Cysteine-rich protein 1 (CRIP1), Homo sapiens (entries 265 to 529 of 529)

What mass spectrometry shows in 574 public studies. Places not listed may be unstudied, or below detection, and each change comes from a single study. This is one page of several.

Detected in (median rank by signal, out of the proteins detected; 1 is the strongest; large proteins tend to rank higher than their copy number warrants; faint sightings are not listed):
- peripheral blood AML blasts  no. 2300 of 5500 (1 study)
- SNU-C5 cells (Homo sapiens with Escherichia coli)  no. 2900 of 9100 (1 study)
- bone marrow plasma cells  no. 2100 of 4400 (2 studies, 320 to 3800)
- astrocytes (Homo sapiens with Severe acute respiratory syndrome coronavirus 2)  no. 2400 of 5600 (1 study)
- HFFF2 cells  no. 2600 of 6700 (1 study)
- Caco-2 cells  no. 2400 of 5700 (4 studies, 1200 to 2800)
- THP-1 cells (Homo sapiens with Mycobacterium marinum)  no. 1800 of 3100 (1 study)
- LP-1 cells  no. 2900 of 8100 (1 study)
- QH cells  no. 2000 of 3500 (1 study)
- OV231 cells  no. 2800 of 7200 (1 study)
- kidney tubular epithelial cells  no. 3200 of 9200 (1 study)
- left ventricle  no. 2400 of 5000 (5 studies, 650 to 3400)
- OVSAHO cells  no. 2400 of 5000 (1 study)
- colorectal adenoma  no. 2700 of 6300 (2 studies, 400 to 4900)
- pancreatic cancer cell lines  no. 2000 of 3500 (1 study)
- HUVEC  no. 3200 of 8900 (2 studies, 1700 to 4700)
- enteroids  no. 2700 of 6300 (1 study)
- SNU-C5 cells  no. 3100 of 8000 (1 study)
- cerebral organoids  no. 2900 of 6800 (2 studies, 2800 to 2900)
- SIG-M5 cells  no. 2600 of 5800 (1 study)
- kidney cortex  no. 2400 of 4600 (2 studies, 2200 to 2600)
- iPSC-derived microglia  no. 2800 of 6500 (1 study)
- lung tumor  no. 2500 of 5100 (2 studies, 950 to 4000)
- OCI-AML2 cells  no. 2700 of 6100 (1 study)
- EOL-1 cells  no. 2700 of 5900 (1 study)
- hippocampus  no. 2300 of 4200 (1 study)
- PSN1 cells  no. 3400 of 8900 (1 study)
- astrocytes (Homo sapiens with Human immunodeficiency virus 1 with Severe acute respiratory syndrome coronavirus 2)  no. 2700 of 5600 (1 study)
- nasal mucosa  no. 2300 of 4000 (1 study)
- Ewing sarcoma xenograft tumors (Homo sapiens with Mus musculus)  no. 2700 of 5600 (1 study)
- KG-1 cells  no. 2800 of 6000 (1 study)
- fibroblasts (Homo sapiens with Murine respirovirus)  no. 3100 of 7300 (1 study)
- A549-hACE2 cells (Homo sapiens with Severe acute respiratory syndrome coronavirus 2)  no. 3000 of 6700 (1 study)
- EA.hy926 cells  no. 3300 of 7900 (2 studies, 610 to 5900)
- placental villi (Homo sapiens with Zika virus)  no. 2100 of 3200 (1 study)
- craniopharyngioma  no. 2700 of 5300 (1 study)
- skeletal muscle myotubes  no. 2100 of 3300 (1 study)
- intestinal epithelial cell monolayers  no. 2800 of 5500 (1 study)
- KM12 cells  no. 3100 of 6700 (1 study)
- proximal tubular epithelial cells  no. 3000 of 6400 (1 study)
- AMO-1 cells  no. 2800 of 5300 (1 study)
- A549-hACE2 cells  no. 3100 of 6700 (1 study)
- placental villi  no. 2200 of 3200 (1 study)
- cerebral cortex  no. 2900 of 5600 (3 studies, 2600 to 3200)
- adrenal gland  no. 3100 of 6300 (1 study)
- SW620 cells  no. 3500 of 7900 (1 study)
- RERF-LC-KJ cells  no. 2200 of 3300 (1 study)
- pleura  no. 2900 of 5500 (1 study)
- luminal progenitor cells  no. 3000 of 5800 (1 study)
- Caco-2 cells (Homo sapiens with Severe acute respiratory syndrome coronavirus 2)  no. 2800 of 4900 (3 studies, 2700 to 3200)
- glioblastoma  no. 3700 of 8300 (2 studies, 2400 to 5000)
- sperm  no. 3400 of 6800 (2 studies, 3400 to 3500)
- KYSE-270 cells  no. 3800 of 8300 (1 study)
- SK-N-BE(2)-C cells  no. 3000 of 4700 (1 study)
- liver  no. 3000 of 4800 (7 studies, 1000 to 3900)
- kidney organoids  no. 2800 of 4200 (1 study)
- lentoid bodies  no. 4100 of 8700 (1 study)
- kidney tubules  no. 3100 of 5000 (1 study)
- OVCAR-8 cells  no. 3500 of 6300 (2 studies, 2400 to 4600)
- renal proximal tubular epithelial cells (Homo sapiens with BK polyomavirus)  no. 3800 of 7500 (1 study)
- VL-17A cells  no. 3400 of 6100 (1 study)
- testis  no. 3300 of 5700 (1 study)
- HEL92.1.7 cells  no. 3400 of 5800 (1 study)
- foreskin fibroblasts  no. 3800 of 7200 (1 study)
- renal proximal tubular epithelial cells  no. 4000 of 7500 (1 study)
- liver endothelial cells  no. 4300 of 8400 (1 study)
- TT cells  no. 4300 of 8100 (1 study)
- HFFF-TERT fibroblasts (Homo sapiens with Human betaherpesvirus 5)  no. 4000 of 7000 (2 studies)
- fibroblasts (Homo sapiens with human cytomegalovirus)  no. 3900 of 6600 (1 study)
- induced neurons  no. 4300 of 7600 (1 study)
- lung endothelial cells  no. 4500 of 8500 (1 study)
- astrocytes  no. 3700 of 5600 (1 study)
- bronchial epithelial cells (Homo sapiens with Severe acute respiratory syndrome-related coronavirus)  no. 3700 of 5400 (1 study)
- SU.86.86 cells  no. 4500 of 7900 (1 study)
- GP2d cells  no. 4100 of 6200 (1 study)
- SD-1 cells  no. 3900 of 5700 (1 study)
- synovial membrane  no. 4300 of 7000 (1 study)
- blood outgrowth endothelial cells  no. 4800 of 8300 (1 study)
- osteoblasts  no. 4400 of 7100 (1 study)
- HFFF-TERT fibroblasts (Homo sapiens with human cytomegalovirus)  no. 4500 of 7300 (1 study)
- ME-1 cells  no. 4000 of 5800 (1 study)
- JJN-3 cells  no. 4900 of 8400 (1 study)
- kidney endothelial cells  no. 5100 of 8500 (1 study)
- embryonic stem cells  no. 5400 of 9200 (2 studies, 5200 to 5600)
- OCI-Ly1 cells  no. 5000 of 7900 (1 study)
- MCF7 and T47D cells  no. 4900 of 7400 (1 study)
- LS1034 cells  no. 5000 of 7900 (1 study)
- OPM-2 cells  no. 5200 of 8100 (1 study)
- embryoid bodies  no. 5500 of 9000 (1 study)
- aortic endothelial cells  no. 5400 of 8600 (1 study)
- MCF-7 cells  no. 5100 of 7400 (1 study)

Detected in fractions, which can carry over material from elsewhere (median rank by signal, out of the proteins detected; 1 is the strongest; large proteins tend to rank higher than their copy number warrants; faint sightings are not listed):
- aorta, heparin cation exchange peak  no. 160 of 1900 (1 study)
- aorta, whole extract  no. 170 of 2000 (1 study)
- ascites, extracellular vesicles  no. 240 of 2900 (1 study)
- aorta, anion exchange late peak  no. 180 of 1700 (1 study)
- C91/PL cells, virions (Homo sapiens with Human T-lymphotropic virus 1)  no. 210 of 2100 (1 study)
- fibroblasts, mitochondria-enriched membranes  no. 390 of 3100 (1 study)
- naive pluripotent stem cells, chromatin  no. 550 of 5600 (1 study)
- HaCaT cells, culture medium  no. 270 of 1300 (1 study)
- brain microvascular endothelial cells, culture medium  no. 320 of 1700 (1 study)
- amniotic fluid, extracellular vesicles  no. 460 of 3400 (3 studies, 190 to 1100)
- PANC-1 cells, cell surface  no. 310 of 1400 (1 study)
- dental pulp stem cells, culture medium  no. 400 of 2300 (1 study)
- lung, insoluble fraction  no. 310 of 1400 (1 study)
- PANC-1 cells, culture medium  no. 490 of 2800 (1 study)
- SW480 cells, culture medium  no. 750 of 5100 (1 study)
- bone marrow mesenchymal stromal cells, culture medium  no. 470 of 1900 (1 study)
- NCI-H358 tumoroids, extracellular matrix extract  no. 670 of 2500 (1 study)
- lung, soluble fraction  no. 660 of 2300 (1 study)
- blood plasma, depleted of abundant proteins  no. 810 of 3000 (3 studies, 260 to 980)

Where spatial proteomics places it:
- cytosol  SGBS adipocytes, SGBS preadipocytes, A549 cells
- plasma membrane  THP-1 cells

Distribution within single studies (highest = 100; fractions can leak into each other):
- haematopoietic and lymphoid cancer cell lines 100, stomach cancer cell lines 83, large intestine cancer cell lines 19, pancreas cancer cell lines 18, down to thyroid cancer cells 3
- MDA-MB-453 cells 100, HCC2157 cells 51, SUM185PE cells 21, BT-549 cells 19, down to HCC1599 cells 13
- Kupffer cells 100, liver sinusoidal endothelial cells 7
- HT-29 cells 100, induced pluripotent stem cells 3, RKO cells 3
- foreskin fibroblasts 100, embryoid bodies 66, embryonic stem cells 42
- embryoid bodies 100, foreskin fibroblasts 56, embryonic stem cells 36
- RS4;11 cells 100, THP-1 cells 99, MM1 cells 70, MV4-11 cells 31, down to OCI-AML5 cells 1
- CCRF-HSB-2 cells 100, COG-LL-394h cells 95, TALL-104 cells 83, MHH-CALL-2 cells 83, down to ALL-PO cells 7
- Jurkat cells 100, SK-N-AS cells 41, CAL-33 cells 34, HEK293T cells 15
- stromal vascular fraction 100, white adipose tissue 24
- HCT116 cells 100, HEK293T cells 3, RPE1 cells 3, U2OS cells 2
- HepG2 cells 100, HuH-1 cells 90, SNU-387 cells 39, Huh7 cells 35, down to HLE cells 5
- NCI-H2030 cells 100, Jurkat cells 14, NCI-H1975 cells 6, BLM cells 2, down to MCF7 cells 1
- lung cancer cell lines culture medium 100, colorectal cancer cell lines culture medium 35, cancer-associated fibroblasts culture medium 26, pancreatic cancer cell lines culture medium 13
- SW1990 cells 100, PANC-1 cells 26, HPAC cells 21, AsPC-1 cells 7, down to Panc 10.05 cells 1
- A549 cells 100, HepG2 cells 13, Jurkat cells 8, MCF7 cells 1, down to GAMG cells 1
- HepG2 cells 100, HuH-1 cells 91, SNU-387 cells 38, Huh7 cells 36, down to HLE cells 5
- NCI-H23 cells culture medium 100, NCI-H1437 cells culture medium 50, NCI-H1975 cells culture medium 8
- PANC-1 cells 100, PANC-1 and stellate cell co-culture 91
- PANC-1 cells 100, PANC-1 and stellate cell co-culture 96
- CaOV3 cells 100, NIH:OVCAR-3 cells 50, OVSAHO cells 23
- NOMO-1 cells 100, MOLM-16 cells 21
- terminal ileum 100, distal colon 19, proximal colon 12

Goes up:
- human 22Rv1 prostate cancer cells expressing CRISPRi | PTGES3 CRISPRi knockdown vs control sgRNA | 1.5× (n=3)
- human A549 lung adenocarcinoma cells pre-treated with interferon alpha | RTCB knockout vs non-targeting control, both pre-treated with interferon alpha | 1.6× (n=4)
- human A673 Ewing sarcoma cells with doxycycline-inducible EWSR1-FLI1 shRNA | doxycycline-induced EWSR1-FLI1 knockdown vs untreated | 2.4× (n=3)
- human acute myeloid leukaemia cells | TGS1 knockdown vs control shRNA | 3× (n=3)
- extracellular vesicles isolated from human amniotic fluid | term vs second trimester gestation | 3.7× (n=6)
- human ASC/TERT1 adipose-derived mesenchymal stem cells carrying a control shRNA vector | osteogenic induction for 14 days vs growth medium (day 0), control shRNA cells | quantified only in shCtrl day 14 (n=3)
- primary human brain astrocytes cultured from healthy cortical tissue | SARS-CoV-2 infection vs mock | 2.8× (n=3)
- primary human brain astrocytes cultured from healthy cortical tissue | HIV-1 and SARS-CoV-2 co-infection vs mock | 2.4× (n=3)
- surgically resected breast tissue from patients with triple-negative breast cancer | triple-negative breast tumor vs matched adjacent non-tumor tissue | 2.1× (n=9)
- primary normal human bronchial epithelial cells (NHBE) grown in culture | DZNep vs vehicle, SARS-CoV-2 infected | 2.2× (n=6)
- primary normal human bronchial epithelial cells (NHBE) grown in culture | SARS-CoV infection vs mock, both vehicle-treated | 1.9× (n=6)
- human BxPC-3 pancreatic ductal adenocarcinoma cells | RS-35d (20 µM, 24 h) vs DMSO vehicle | 4.9× (n=3)
- human Calu-3 cells | SARS-CoV-2 infection (24 h) vs mock | 1.7× (n=3)
- chondrocytes freshly isolated from knee cartilage of people with osteoarthritis | high-grade (degraded) vs low-grade (intact) cartilage from the same patients | 1.4× (n=68)
- human CD4+ T cells isolated from blood and cultured in vitro | iTreg vs Th0 polarization, both at 5 days | 1.5× (n=3)
- differentiated epithelial cells of human colon organoids grown in vitro vs stem cells of human colon organoids grown in vitro | differentiated cells vs stem cells | 2.3× (n=3)
- embryoid bodies differentiated from human hi12 iPSCs vs human hi12 induced pluripotent stem cells | embryoid bodies vs iPSCs | 3.7× (n=3)
- embryoid bodies differentiated from human H9 embryonic stem cells vs human H9 embryonic stem cells | embryoid body differentiation vs undifferentiated stem cells | 1.5× (n=3)
- embryoid bodies differentiated from human HS980 embryonic stem cells vs human HS980 embryonic stem cells | embryoid body differentiation vs undifferentiated stem cells | 2.7× (n=3)
- human HaCaT keratinocyte cell line | conditioned medium from UVA-irradiated NHEK vs from non-irradiated NHEK | 2.2× (n=7)
- human HCT116 colorectal cancer cells | CSC-enriched spheroids in serum-free 3D culture vs adherent parental cells in serum-containing medium | 4.7× (n=3)
- human embryonic stem cell-derived skeletal muscle myotubes (GENEA016 line) differentiated in culture | follistatin vs untreated | 2.7× (n=3)
- human HL-60 acute myeloid leukemia cells | venetoclax-azacitidine resistant subline vs parental | 5.2× (n=4)
- human HL-60 clone 15 cells | sodium butyrate (0.5 mM, 5 days) vs undifferentiated | 2.3× (n=4)
- human HL-60 clone 15 cells | sodium butyrate plus IL-5 (5 days) vs undifferentiated | 2.5× (n=4)
- human iPSC-derived NGN2-induced glutamatergic neurons | differentiation time point 10 vs time point 1 | 7.6× (n=2)
- human iPSC-derived cells carrying doxycycline-inducible NGN2, cultured feeder-free | day 7 of neuronal induction vs undifferentiated iPSCs | 3× (n=3)
- human induced pluripotent stem cells 201B7 vs human dermal fibroblasts HDF1388 in culture | iPSC 201B7 vs parental dermal fibroblasts | 1.9× (n=3)
- human iPSC-derived cardiomyocytes | day 60 vs day 5 of maturation, wild type | 3.9× (n=3)
- human Ff-I01 iPSCs differentiated into hepatocyte-like cells in 2D culture | day 4 of differentiation vs day 0 iPSCs | 52× (n=2)
- human Ff-I01 iPSCs differentiated into hepatocyte-like cells in 2D culture | day 7 of differentiation vs day 0 iPSCs | 12× (n=3)
- human Ff-I01 iPSCs differentiated into hepatocyte-like cells in 2D culture | day 9 of differentiation vs day 0 iPSCs | 8.5× (n=3)
- human Ff-I01 iPSCs differentiated into hepatocyte-like cells in 2D culture | day 11 of differentiation vs day 0 iPSCs | 4.7× (n=3)
- human Ff-I01 iPSCs differentiated into hepatocyte-like cells in 2D culture | day 13 of differentiation vs day 0 iPSCs | 2.3× (n=3)
- human jejunal enteroids derived from adult stem cells | apical-out suspension culture vs Matrigel culture, both in differentiation medium for 6 days | 2.2× (n=4)
- kidney organoids differentiated from human induced pluripotent stem cells | day 34 vs day 22 of differentiation | 2.5× (n=3)
- immortalized human KM155C25 skeletal muscle satellite cells | differentiation day 2 (48 h) vs proliferating myoblasts (day -1) | 1.5× (n=3)
- immortalized human KM155C25 skeletal muscle satellite cells | differentiation day 3 (72 h) vs proliferating myoblasts (day -1) | 2.5× (n=3)
- immortalized human KM155C25 skeletal muscle satellite cells | differentiation day 4 (96 h) vs proliferating myoblasts (day -1) | 3.6× (n=3)
- human LM3 hepatocellular carcinoma cells | MALAT1 knockdown vs negative control | 1.7× (n=3)
- lung tissue biopsies from adult patients | idiopathic pulmonary fibrosis vs control | 2× (n=11)
- laser-microdissected cells from FFPE lymph node tissue of a patient with composite lymphoma | classical Hodgkin lymphoma cells vs small lymphocytic lymphoma cells | 2× (n=4, technical repeats)
- human monocyte-derived dendritic cells differentiated in culture from blood monocytes | LPS (1 h) vs untreated | 1.6× (n=5)
- in vitro polarized macrophages derived from blood monocytes of healthy donors | M1 polarization (LPS + IFN-gamma) vs M2 polarization (IL-4 + IL-13) | 1.5× (n=3)
- chromatin-enriched fraction of human H9 naive pluripotent stem cells | DNMT3L knockout vs wild type | 2.8× (n=3)
- human PANC-1 pancreatic cancer cells | RMC-7977 (168 h) vs DMSO | 2.3× (n=3)
- formalin-fixed paraffin-embedded pancreas tissue from people | pancreatic ductal adenocarcinoma vs normal | 3.2× (n=9)
- right ventricular myocardium of human hearts | HFrEF without right ventricular dysfunction vs non-failing donor hearts | 1.8× (n=10)
- human SEM B-cell acute lymphoblastic leukemia cells carrying an auxin-inducible degron on CTCF | CTCF degradation by IAA (24 h) vs untreated | 1.5× (n=3)
- human SEM B-cell acute lymphoblastic leukemia cells carrying an auxin-inducible degron on CTCF | CTCF degradation by IAA (48 h) vs untreated | 1.9× (n=3)
- in vitro differentiated human SGBS adipocytes | 10 µM TBBPA vs DMSO (4 days) | 1.7× (n=4)
- in vitro differentiated human SGBS adipocytes | 10 µM TCBPA vs DMSO (4 days) | 1.6× (n=4)
- in vitro differentiated human SGBS adipocytes | 10 µM TBBPA vs DMSO (8 days) | 2.8× (n=4)
- in vitro differentiated human SGBS adipocytes | 10 µM TCBPA vs DMSO (8 days) | 1.9× (n=4)
- human SK-HEP-1 hepatocellular carcinoma cells | 3D culture vs 2D culture | 2.1× (n=4)
- human SKOV3-IP1 ovarian cancer cells | 500 nM decitabine vs untreated | quantified only in decitabine (n=3)
- formalin-fixed paraffin-embedded soft tissue sarcoma tumours from patients | synovial sarcoma vs undifferentiated pleomorphic sarcoma | 3.1× (n=8)
- human pluripotent stem cells differentiating into cerebral organoids | 4 days vs 0 min of differentiation | 4.6× (n=4)
- human pluripotent stem cells differentiating into cerebral organoids | 8 days vs 0 min of differentiation | 4× (n=4)
- human THP-1 cells | Semliki Forest virus infection vs mock | 2.1× (n=4)
- PMA-differentiated human THP-1 macrophages | M2-like polarization (IL-4 + IL-13) vs M0 macrophages | 1.9× (n=3)
- human naive pluripotent stem cells differentiated in 2D culture toward trophectoderm | 2% DMSO vs N2B27 medium without DMSO | 2×

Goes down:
- primary B cells isolated from human peripheral blood and cultured | EBV infection (2 days) vs uninfected | 2.7× (n=3)
- primary B cells isolated from human peripheral blood and cultured | EBV infection (4 days) vs uninfected | 2.4× (n=3)
- primary B cells isolated from human peripheral blood and cultured | EBV infection (7 days) vs uninfected | 1.8× (n=3)
- primary B cells isolated from human peripheral blood and cultured | EBV infection (14 days) vs uninfected | 1.6× (n=3)
- primary B cells isolated from human peripheral blood and cultured | EBV infection (28 days) vs uninfected | 1.7× (n=3)
- high-abundance-protein-depleted serum from adult humans | COVID-19 patients vs healthy controls | 1.3× (n=7)
- primary normal human bronchial epithelial cells (NHBE) grown in culture | DZNep vs vehicle, SARS-CoV infected | 2.7× (n=6)
- human Caco-2 cells | SARS-CoV-2 infection (24 h) vs mock | 1.6× (n=3)
- human pluripotent stem cell-derived cardiac organoids (DM-matured) with corrected DSP gene | INCB054329 vs vehicle in DSP-corrected organoids | 1.8× (n=4)
- primary chronic lymphocytic leukemia B cells from peripheral blood of patients, cultured ex vivo | 96 h after BCR stimulation vs before stimulation | 2× (n=6)
- formalin-fixed paraffin-embedded tissue from colorectal cancer patients | primary colorectal cancer tumour vs normal colon tissue | 2.4× (n=16)
- colorectal adenocarcinoma tissue of colorectal cancer patients vs colonic mucosa of colorectal cancer patients | colorectal adenocarcinoma vs matched benign colonic mucosa | 2× (n=15)
- adipocytes differentiated in culture from stromal vascular fraction cells of human subcutaneous adipose tissue | rosiglitazone vs solvent control | 2.4× (n=7)
- pan-cytokeratin-positive keratinocytes laser-microdissected from FFPE skin biopsies of people | toxic epidermal necrolysis vs healthy skin | 3.3× (n=5)
- frontal cortex tissue homogenates from human donors | Alzheimer's disease (Braak 4-6) vs non-demented controls (Braak 0-3) | 1.9× (n=30)
- human HCT116 colorectal cancer cells | BRG1 knockout after 8 months vs early time point | 1.9× (n=2)
- human HFFF-TERT fibroblasts | MG132 (from 2 h after infection) vs no MG132, in vaccinia virus infection at 12 h | 1.4× (n=3)
- secreted proteins in serum-free conditioned medium of human HS-5 bone marrow stromal cells | LYN knockout vs wild type | quantified only in LYN WT (n=3)
- laser-microdissected inner epidermis (excluding stratum corneum) of human skin biopsies | lesional vs non-lesional skin of psoriasis patients | 5.6× (n=8)
- laser-microdissected inner epidermis (excluding stratum corneum) of human skin biopsies | lesional psoriasis skin vs healthy control skin | 5.2× (n=8)
- human iPSC-derived cardiomyocytes | day 60 vs day 5 of maturation, cTnC D65A mutant | 20× (n=3)
- human JeKo-1 mantle cell lymphoma cells with CRISPR activation | CTL019 CAR-T cells (3 days) vs no CAR-T cells, non-targeting control | 2.3× (n=3)
- early-stage non-small cell lung cancer tumours | squamous cell carcinoma vs adenocarcinoma | 1.4× (n=32)
- IL-2 expanded human MAIT cells isolated from blood and cultured | stimulation (anti-CD3/CD28, IL-12, IL-18, 18 h) vs IL-2 only | 1.5× (n=4)
- primary human nasal epithelial cells differentiated at air-liquid interface | SARS-CoV-2 infection (72 h) vs mock infection | 1.7× (n=6)
- human high-grade serous ovarian cancer cells | BCL2 inhibitor (72 h) vs DMSO | 8× (n=3)
- human PANC-1 pancreatic cancer cells | PRLX-93936 (500 nM, 10 h) vs DMSO | 1.7× (n=3)
- human PaTu-8902 pancreatic cancer cells | 500 nM brequinar (7 days) vs DMSO | 2.5× (n=3)
- human PaTu-8902 pancreatic cancer cells | 5 uM brequinar (7 days) vs DMSO | 3.5× (n=3)
- skin biopsies of human volunteers and psoriasis patients | psoriatic lesional skin vs healthy skin | 2.2× (n=5)
- skin biopsies of human volunteers and psoriasis patients | lesional vs normally looking skin of psoriasis patients | 3× (n=5)
- full-thickness skin biopsies from leg wounds of healthy older adults | 2 days after wounding vs 1 day after wounding | 3.6× (n=14)
- full-thickness skin biopsies from leg wounds of healthy older adults | 7 days after wounding vs 1 day after wounding | 4.3× (n=14)
- sonicate fluid from arthroplasty components removed at revision surgery from people | periprosthetic joint infection vs non-infectious arthroplasty failure | 3.2× (n=24)
- human SW1222 colorectal cancer cells | acidic pH 6.4 vs pH 7.4, both in hypoxia | 1.6× (n=3)
- human SW620 colorectal adenocarcinoma cells vs human SW480 colorectal adenocarcinoma cells | SW620 vs SW480 cells | 2.7× (n=3)
- human T47D breast cancer cells | FGF3 for 72 h vs untreated, wild type | 8.5× (n=3)
- human T47D breast cancer cells | FGF7 for 72 h vs untreated, wild type | 4.2× (n=3)
- tear fluid collected on Schirmer strips from human adults | Sjögren's syndrome dry eye vs healthy subjects | 2.2× (n=6)
- trophoblast organoids derived from human trophoblast stem cells | BAP1 overexpression vs control | 1.8× (n=3)
- extracellular vesicles from human U266 multiple myeloma cells vs extracellular vesicles from human MM.1s multiple myeloma cells | U266 EVs vs MM.1s EVs | quantified only in MM.1s EVs (n=3)
- human WaGa Merkel cell carcinoma cells | TA shRNA knockdown vs no knockdown, both with doxycycline for 9 days | 3× (n=3)
- human WaGa Merkel cell carcinoma cells | TA shRNA knockdown vs wild type (10 days) | 2.8× (n=3)

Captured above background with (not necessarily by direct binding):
- pull-downs with NeutrAvidin beads from lysates of human bone marrow stromal cells | 6psHA pull-down vs biotin alone | quantified only in 6psHA (n=5)
- pull-downs with NeutrAvidin beads from lysates of human bone marrow stromal cells | ppsHA pull-down vs biotin alone | quantified only in ppsHA (n=5)
- human cerebrospinal fluid peptides in the flow-through of mixed-mode anion exchange glycopeptide enrichment | nanoparticle set A enrichment vs no nanoparticles | quantified only in Nanoparticle A (n=2)
- human cerebrospinal fluid peptides in the flow-through of mixed-mode anion exchange glycopeptide enrichment | nanoparticle set B enrichment vs no nanoparticles | quantified only in Nanoparticle B (n=2)
- anti-HA pull-downs from human HepG2-NTCP cells transfected with empty vector or HA-tagged hepatitis B virus core protein | HBc-HA pull-down vs empty vector control pull-down | 3.3× (n=3)

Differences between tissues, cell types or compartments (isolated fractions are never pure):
- Homo sapiens CD4+ T cells | nucleus vs cytosol, resting cells | 4.1× lower (n=3)
- Homo sapiens CD4+ T cells | membrane/organelle fraction vs cytosol, resting cells | 3.8× lower (n=3)
- cortical brain tissue of healthy adult humans | isolated cerebral vessels vs bulk cortical tissue | 2.7× higher (n=4)
- laser-capture microdissected formalin-fixed lung tissue from humans | fibroblastic foci vs IPF alveoli | 1.7× higher (n=12)
- Homo sapiens | foreskin fibroblasts vs H9 embryonic stem cells | 2.4× higher (n=3)
- Homo sapiens | foreskin fibroblasts vs HS980 embryonic stem cells | 1.5× higher (n=3)
- Homo sapiens | HepG2 cells vs PH5CH hepatocytes | 13× higher (n=3)
- Homo sapiens | HT-29 cells vs iPSCs | 32× higher (n=3)
- Homo sapiens | KURAMOCHI vs OVSAHO cells | quantified only in OVSAHO (n=6)
- Homo sapiens | KURAMOCHI vs NIHOVCAR3 cells | quantified only in NIHOVCAR3 (n=6)
- Homo sapiens | KURAMOCHI vs CAOV3 cells | quantified only in CAOV3 (n=6)
- laser-microdissected formalin-fixed paraffin-embedded lung sections from people with idiopathic pulmonary fibrosis | blood vessels vs alveoli | 4× higher (n=3)
- Homo sapiens | ductal organoids vs exocrine tissue | 4.1× higher (n=2)
- Homo sapiens | PC3 vs 22RV1 cells, both vehicle controls in full medium | 8.9× lower (n=2)
- Homo sapiens | regulatory T cells vs conventional CD4+ T cells | 2.5× higher (n=3)
- Homo sapiens | whole adipose tissue vs stromal vascular fraction | 3.5× lower (n=7)

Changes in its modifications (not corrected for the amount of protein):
- K9 ubiquitylation (GlyGly on lysine) (P50238): left atrial appendage tissue of patients undergoing cardiac valve surgery | atrial fibrillation vs sinus rhythm | 1.9× lower (n=3)
- T37 phosphorylation (P50238): human 59M ovarian cancer cells | CT45 siRNA vs control siRNA, carboplatin | quantified only in siCtrl carboplatin (n=4)
- T75 phosphorylation (P50238): human NCI-H358 lung cancer cells | MRTX1257 (24 h) vs DMSO | 1.4× higher (n=4)
- Y12 phosphorylation (P50238): human NCI-H358 lung cancer cells | MRTX1257 (72 h) vs DMSO | 1.4× higher (n=4)